## Mus musculus Pttg1ip (Pituitary tumor-transforming gene 1 protein-interacting protein)

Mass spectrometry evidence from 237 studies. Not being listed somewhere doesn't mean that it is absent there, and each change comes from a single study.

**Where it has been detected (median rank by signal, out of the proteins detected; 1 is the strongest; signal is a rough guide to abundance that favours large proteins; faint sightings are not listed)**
* hepatoma cells: no. 120 of 8600 (1 study)
* podocytes: no. 340 of 7400 (1 study)
* pancreatic cancer cells: no. 400 of 7100 (1 study)
* urine: no. 190 of 1200 (2 studies, 160 to 210)
* GT1-7 cells: no. 370 of 3700 (1 study)
* C2C12 cells: no. 630 of 6100 (2 studies, 480 to 770)
* mIMCD3 cells: no. 600 of 5400 (1 study)
* RIL-175 cells: no. 380 of 1900 (1 study)
* NSC-34 cells: no. 760 of 6300 (1 study)
* EpH4 cells: no. 460 of 1800 (1 study)
* kidney glomerulus: no. 1000 of 8800 (1 study)
* tenocytes: no. 870 of 6200 (1 study)
* C2C12 myotubes: no. 850 of 4700 (2 studies, 150 to 1500)
* embryonic fibroblasts: no. 1100 of 6400 (19 studies, middle half 880 to 1500)
* Hepa 1-6 cells: no. 990 of 4500 (1 study)
* nucleus pulposus: no. 970 of 4300 (1 study)
* lymph node fibroblastic reticular cells: no. 790 of 2800 (1 study)
* stomach: no. 1400 of 8000 (2 studies, 1300 to 1500)
* γδT17 cells: no. 1300 of 6100 (1 study)
* mast cells: no. 1400 of 6600 (1 study)
* gastric epithelial cells: no. 1100 of 4400 (1 study)
* sperm: no. 1100 of 3800 (2 studies, 710 to 1400)
* peritoneal mast cells: no. 1200 of 4700 (1 study)
* saliva: no. 1000 of 2700 (1 study)
* gonadal white adipocytes: no. 1700 of 7600 (1 study)
* late 2-cell embryo: no. 1500 of 5200 (2 studies)
* MII oocytes: no. 1600 of 5200 (2 studies, 1400 to 1700)
* fibroblasts: no. 1900 of 7900 (1 study)
* reprogrammed hepatocytes: no. 1400 of 3800 (1 study)
* pluripotent stem cells: no. 1900 of 7000 (1 study)
* hepatocytes: no. 1900 of 7100 (2 studies, 940 to 2800)
* muscle stem cells: no. 1800 of 6900 (1 study)
* thoracic aorta: no. 2000 of 7900 (1 study)
* Neuro-2a cells: no. 1700 of 5500 (2 studies, 930 to 2400)
* late 1-cell embryo: no. 1700 of 5200 (2 studies, 1600 to 1700)
* spleen: no. 2100 of 7900 (4 studies, 1400 to 3000)
* glomerulus: no. 1500 of 4200 (3 studies, 420 to 2700)
* cultured microglia: no. 2000 of 7000 (1 study)
* skin fibroblasts: no. 1700 of 5400 (1 study)
* 3T3-L1 adipocytes: no. 1300 of 3000 (1 study)
* intestinal organoids: no. 1600 of 4400 (2 studies)
* intestinal epithelial cells: no. 2100 of 7300 (1 study)
* CLU177 cells: no. 1600 of 4100 (1 study)
* small cell lung cancer cells: no. 1800 of 5700 (1 study)
* primary myoblasts: no. 1700 of 5000 (2 studies, 1600 to 1800)
* lung tumor: no. 1800 of 5500 (1 study)
* jejunum: no. 2000 of 6700 (2 studies, 1900 to 2100)
* pulmonary artery smooth muscle cells: no. 1200 of 2200 (1 study)
* pancreatic cancer organoids: no. 1800 of 5100 (1 study)
* bone marrow-derived macrophages: no. 2000 of 6200 (7 studies, 1000 to 2800)
* cancer-associated fibroblasts: no. 1900 of 5500 (1 study)
* NIH-3T3 cells: no. 2000 of 5300 (4 studies, 1100 to 3200)
* blood basophils: no. 1700 of 3700 (1 study)
* kidney: no. 2200 of 6600 (9 studies, middle half 2000 to 3500)
* renal proximal tubule cells: no. 1300 of 2000 (1 study)
* blastocyst: no. 2100 of 5100 (2 studies, 2000 to 2100)
* kidney tubules: no. 2300 of 6100 (2 studies, 2100 to 2500)
* full-grown oocytes: no. 1900 of 3800 (2 studies, 1400 to 2300)
* ovary: no. 2700 of 7900 (1 study)
* lung fibroblasts: no. 2600 of 7100 (1 study)
* microglia: no. 2600 of 7000 (5 studies, 1300 to 6100)
* synovial fluid cells: no. 1700 of 3100 (1 study)
* kidney medullary cells: no. 2000 of 4200 (1 study)
* lung: no. 2800 of 7900 (7 studies, 1800 to 6200)
* lineage-negative bone marrow cells: no. 2000 of 4000 (1 study)
* cortical astrocytes: no. 2700 of 6500 (1 study)
* circle of Willis: no. 2100 of 4000 (1 study)
* colon: no. 3200 of 9400 (2 studies, 3100 to 3400)
* small intestine epithelium: no. 2200 of 4200 (2 studies)
* neural stem cells: no. 2700 of 6500 (2 studies, 2200 to 3200)
* intestine: no. 3000 of 7600 (3 studies, 440 to 3200)
* sciatic nerve: no. 2800 of 6700 (4 studies, 1800 to 3000)
* testis: no. 2900 of 7200 (5 studies, 360 to 4100)
* visceral adipose tissue: no. 3200 of 8700 (1 study)
* liver: no. 2700 of 5800 (29 studies, middle half 2000 to 3200)
* subcutaneous white adipose tissue: no. 2900 of 6900 (2 studies, 2100 to 3800)
* naive CD4+ T cells: no. 2400 of 4500 (1 study)
* cortical thymic epithelial cells: no. 1900 of 2900 (1 study)
* subcutaneous adipose tissue: no. 3400 of 8700 (1 study)
* peritoneal exudate cells: no. 2500 of 4700 (1 study)
* pancreas: no. 3200 of 7900 (1 study)
* cortical neurons: no. 3400 of 7700 (2 studies, 1100 to 5700)
* right ventricle: no. 2700 of 4800 (2 studies, 2600 to 2700)
* CD8+ T cells: no. 3300 of 7100 (3 studies, 3000 to 4500)
* liver sinusoidal endothelial cells: no. 3100 of 6500 (1 study)
* brain endothelial cells: no. 2800 of 5000 (2 studies, 1900 to 3700)
* Paneth cells (Mus musculus with Salmonella enterica): no. 2700 of 4600 (1 study)
* heart: no. 2700 of 4500 (4 studies, 1300 to 3700)
* spinal cord macrophages: no. 3700 of 8400 (1 study)
* pancreatic islets: no. 3400 of 7200 (4 studies, 2500 to 4800)
* LLC cells: no. 3000 of 5500 (1 study)
* bone marrow neutrophils: no. 2600 of 3800 (2 studies, 2200 to 2900)
* Paneth cells: no. 2800 of 4600 (1 study)
* AML12 cells: no. 3200 of 5800 (2 studies, 1600 to 4700)
* B16 cells: no. 3100 of 5600 (1 study)
* T cells: no. 3600 of 7400 (1 study)
* T-cell blasts: no. 2700 of 4100 (1 study)
* hippocampal neurons: no. 3800 of 8000 (1 study)
* preosteoclasts: no. 3200 of 5600 (1 study)
* cytotoxic T cells: no. 3500 of 6800 (3 studies, 3500 to 4200)
* E0771 cells: no. 3400 of 6000 (1 study)
* left ventricle: no. 3000 of 4700 (2 studies, 2900 to 3100)
* cecum: no. 2900 of 4200 (1 study)
* brown adipose tissue: no. 3100 of 4600 (3 studies, 2300 to 3200)
* round spermatids: no. 3300 of 5200 (1 study)
* spinal cord stem cell cultures: no. 3200 of 4900 (1 study)
* RAW264.7 cells: no. 3200 of 4900 (1 study)
* N9 microglia: no. 3700 of 6300 (1 study)
* Ba/F3 cells: no. 3600 of 5700 (1 study)
* femur: no. 3800 of 6200 (1 study)
* lymph node T cells: no. 4000 of 7000 (1 study)
* colon epithelium (Mus musculus with Citrobacter rodentium): no. 3900 of 6300 (1 study)
* pelvis: no. 3800 of 6100 (1 study)
* somites: no. 4400 of 7800 (1 study)
* dorsal root ganglion: no. 4700 of 8800 (2 studies, 4600 to 4800)
* BV-2 cells: no. 4300 of 7100 (2 studies, 3400 to 5100)
* mini-oocytes: no. 4000 of 6000 (1 study)
* posterior presomitic mesoderm: no. 4500 of 7800 (1 study)
* diaphragm: no. 4100 of 6100 (1 study)
* anterior presomitic mesoderm: no. 4600 of 7800 (1 study)
* CD4+ T cells: no. 4500 of 7200 (4 studies, 2700 to 4600)
* IMG microglial cells: no. 4600 of 7700 (2 studies, 4600 to 4700)
* thalamus: no. 5000 of 8800 (1 study)
* hippocampus: no. 4500 of 6800 (1 study)
* MIN6 cells: no. 5100 of 8300 (1 study)
* ML-1 cells: no. 4800 of 7000 (1 study)
* thymus: no. 5400 of 8000 (1 study)

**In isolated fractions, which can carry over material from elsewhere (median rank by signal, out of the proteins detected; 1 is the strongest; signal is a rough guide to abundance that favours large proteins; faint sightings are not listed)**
* GT1-7 cells, light organelle pellet: no. 68 of 3500 (1 study)
* small intestinal epithelial cells, membranes: no. 200 of 6400 (1 study)
* testis, extracellular vesicles: no. 130 of 500 (1 study)
* hepatic stellate cells, membranes: no. 370 of 3900 (1 study)
* T-cell blasts, T-cell immunological synaptosomes: no. 380 of 3300 (1 study)
* E0771 LM2 cells, plasma membrane: no. 410 of 3300 (1 study)
* C2C12 cells, cytoplasm: no. 640 of 6900 (1 study)
* Melan-A cells, extracellular vesicles: no. 230 of 830 (1 study)
* dermal microvascular endothelial cells, extracellular vesicles: no. 650 of 3300 (1 study)
* small intestinal epithelial cells, cytosol: no. 1100 of 4900 (1 study)
* GT1-7 cells, mitochondria: no. 930 of 3400 (1 study)
* T-cell blasts, exosomes: no. 900 of 3100 (1 study)
* brain, extracellular vesicles: no. 1100 of 3700 (1 study)
* embryonic fibroblasts, membranes: no. 1100 of 3700 (1 study)
* gonadal white adipocytes, culture medium: no. 1600 of 6900 (1 study)
* bone marrow, membranes: no. 2100 of 8500 (1 study)

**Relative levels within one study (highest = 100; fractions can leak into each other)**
* kidney 100, liver 70, brain 28
* cultured microglia 100, microglia 55, BV-2 cells 9
* fractions of 4T1 cells: motile vesicles 100, small extracellular vesicles 33, 2800 g pellet 29, blebbisomes 28, down to large extracellular vesicles 19

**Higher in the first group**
* Myc knockout vs control, in splenic follicular B cells from mice, sorted and activated in culture with anti-IgM and IL-4 for 24 h: 2.2× (n=3)
* Emc3 knockout vs floxed control, in brown adipose tissue of mice: 2.8× (n=3)
* CYLD-deficient vs wild-type, day 3 of reprogramming, in mouse embryonic fibroblasts and early iPSC colonies during reprogramming with Yamanaka factors: 2.9× (n=3)
* CYLD-deficient vs wild-type, day 4 of reprogramming, in mouse embryonic fibroblasts and early iPSC colonies during reprogramming with Yamanaka factors: 1.8× (n=3)
* serum/LIF steady state vs 2iL ground state, in mouse E14Tg2a embryonic stem cells: 2× (n=3)
* 2iL to serum/LIF for 7 days vs 2iL, in mouse E14Tg2a embryonic stem cells: 1.7× (n=3)
* differentiated enterocyte-like state (Wnt inhibition with IWP-2) vs crypt-like state (Wnt stimulation with CHIR99021), in mini-gut organoids grown from mouse Lgr5+ intestinal stem cells in Matrigel: 3.8× (n=3)
* differentiated (Wnt inhibition, IWP-2) vs crypt-like (Wnt stimulation, CHIR99021), in mini-gut organoids grown in Matrigel from mouse Lgr5+ intestinal stem cells: 3.7× (n=3)
* hepatocyte Tsc1 knockout with RagA GTP vs wild type, in livers of adult female mice after 24 h fasting: 1.5× (n=4)
* lanifibranor (30 mg/kg, 21 days) vs vehicle, in liver of female Lal-/- (lysosomal acid lipase-deficient) mice: 1.7× (n=4)
* high-fat diet with ethanol in drinking water vs untreated, in peptidisc membrane protein library from liver of mice: 2.2× (n=3)
* day 21 vs day 7 of osteogenic differentiation, in matrix vesicles isolated from extracellular matrix of MC3T3-E1 mouse osteoblast cultures: 2.4× (n=3)
* Cln3Δex7/8 homozygous vs control, at 3 months of age, in acutely isolated (CD11b MACS) microglia from mice: 9.3× (n=5)
* Cln3Δex7/8 homozygous vs control, at 12 months of age, in acutely isolated (CD11b MACS) microglia from mice: 13× (n=4)
* valinomycin with oleic acid vs valinomycin alone, in mouse NIH-3T3 fibroblasts: 1.5× (n=3)
* postnatal day 5 vs day 2, in oocytes isolated from mouse ovaries: 1.6× (n=6)
* postnatal day 15 vs day 10, in oocytes isolated from mouse ovaries: 2.5× (n=6)
* beta-cell Vps41 knockout vs floxed control, in pancreatic islets of female mice: 1.6× (n=3)
* ERK inhibitor (24 h) vs DMSO, in primary myoblasts isolated from mouse gastrocnemius muscle and expanded in culture: 1.9× (n=3)

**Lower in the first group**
* low-quality vs standard-quality feeder layer, medium at 6 h, in conditioned medium of lethally irradiated mouse 3T3-J2 fibroblast feeder cells: 4.1× (n=3)
* LPS (10 ng/ml, 24 h) vs untreated, in bone marrow-derived macrophages differentiated in vitro with M-CSF from C57BL/6J mice: 1.6× (n=4)
* T-cadherin siRNA vs control siRNA, in C2C12 mouse myotubes: 1.6× (n=4)
* epiblast-like stem cells (72 h) vs 2iL ground state, in mouse E14Tg2a embryonic stem cells: quantified only in 2iL ground state (n=3)
* IMT vs vehicle, both on a chow diet, in liver tissue of adult male C57BL/6N mice on a chow diet: 1.9× (n=3)
* high-fat diet vs chow diet, both vehicle-treated, in liver tissue of adult male C57BL/6N mice on a high-fat diet vs liver tissue of adult male C57BL/6N mice on a chow diet: 1.9× (n=3)
* 4 weeks vs 1 week of age, in liver of C57BL/6J mice: 2× (n=10)
* 32 °C vs 37 °C, both in 350 mOsm/l medium, in quiescent primary lung fibroblasts from mice, grown to confluence in culture: 1.3× (n=2)
* Tmed6 knockdown vs control, in mouse MIN6 pancreatic beta-cells: 1.5× (n=4)
* 4F mini-oocytes (day 21) vs in vivo fully grown oocytes, in oocyte-like cells (mini-oocytes) induced in culture from mouse embryonic stem cells vs fully grown oocytes collected from ovaries of mice: 16× (n=3)
* 8F mini-oocytes (day 21) vs in vivo fully grown oocytes, in oocyte-like cells (mini-oocytes) induced in culture from mouse embryonic stem cells vs fully grown oocytes collected from ovaries of mice: 5.1× (n=3)
* smooth muscle-specific LRP1 knockout vs wild type, in superior mesenteric artery of 14-week-old mice: quantified only in wild type (n=4)

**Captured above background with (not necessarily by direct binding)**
* astrocyte TurboID pull-down vs tdTomato control pull-down, both LPS-injected, in streptavidin pull-downs of biotinylated proteins from cortex of adult mice with astrocyte-specific AAV expression: quantified only in TurboID LPS (n=3)
* FZD4-BioID pull-down vs GFP-BioID pull-down, in streptavidin pull-downs of V5-FZD4-BioID from mouse bEnd.3 brain endothelial cells vs streptavidin pull-downs of GFP-BioID from mouse bEnd.3 brain endothelial cells: 3.4× (n=2)
* ATG7(1) pull-down vs empty vector pull-down, in anti-FLAG pull-downs from Atg7 knockout mouse embryonic fibroblasts: 2.8× (n=3)
* LysoTag lysosome IP vs mock IP, wild-type VPS35, in anti-HA pull-downs from immortalized mouse embryonic fibroblasts: 15× (n=6)
* LysoTag lysosome IP vs mock IP, VPS35 D620N, in anti-HA pull-downs from immortalized mouse embryonic fibroblasts: 14× (n=6)
* LysoTag lysosome IP vs mock IP, in anti-HA pull-downs from homozygous VPS35 D620N knock-in mouse embryonic fibroblasts: 6.6× (n=6)
* TMEM192-3xHA Lyso-IP vs TMEM192-2xFlag control IP, in lysosomal immunoprecipitates from doxycycline-inducible Cas9 mouse embryonic fibroblasts expressing TMEM192 tags: 6.3× (n=4)
* TMEM192-3xHA anti-HA LysoIP vs untagged background, cells without human APOE, in anti-HA lysosome immunoprecipitates from mouse Neuro-2a neuroblastoma cells: 16× (n=3)
* TMEM192-3xHA anti-HA LysoIP vs untagged background, cells expressing human APOE3, in anti-HA lysosome immunoprecipitates from mouse Neuro-2a neuroblastoma cells: 28× (n=3)
* TMEM192-3xHA anti-HA LysoIP vs untagged background, cells expressing human APOE4, in anti-HA lysosome immunoprecipitates from mouse Neuro-2a neuroblastoma cells: 49× (n=3)

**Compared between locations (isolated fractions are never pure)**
* MoVes vs small EVs, in extracellular vesicles from mouse 4T1 breast cancer cells: 3.3× higher (n=3)
* MoVes vs large EVs, in extracellular vesicles from mouse 4T1 breast cancer cells: 4.5× higher (n=3)
* brain capillary fraction vs whole brain lysate, in Mus musculus: 7× higher (n=4)
* kidney vs brain, in Mus musculus: 3.6× higher (n=2)
* liver vs brain, in Mus musculus: 2.5× higher (n=2)
* lung vs kidney, in Mus musculus: quantified only in lung (n=3)
* lung vs liver, ZT7, in Mus musculus nuclear extract: 2.4× higher (n=3)
* lung vs liver, ZT10, in Mus musculus nuclear extract: 2.3× higher (n=3)
* TIS vs parental cell lysate, in Mus musculus T-cell blasts: 46× higher (n=3)
* exosomes vs parental cell lysate, in Mus musculus T-cell blasts: 17× higher (n=3)
* TIS vs parental cell lysate, in Mus musculus T-cell blasts: 19× higher (n=3)
* exosomes vs parental cell lysate, in Mus musculus T-cell blasts: 12× higher (n=3)

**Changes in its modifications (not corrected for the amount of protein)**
* Y171 phosphorylation (Q8R143): full-length Fgfr2 overexpression vs GFP, in mouse NMuMG mammary epithelial cells stably expressing the indicated construct: 1.8× higher (n=4)
* Y171 phosphorylation (Q8R143): Fgfr2 lacking exon 18 overexpression vs GFP, in mouse NMuMG mammary epithelial cells stably expressing the indicated construct: 1.9× higher (n=4)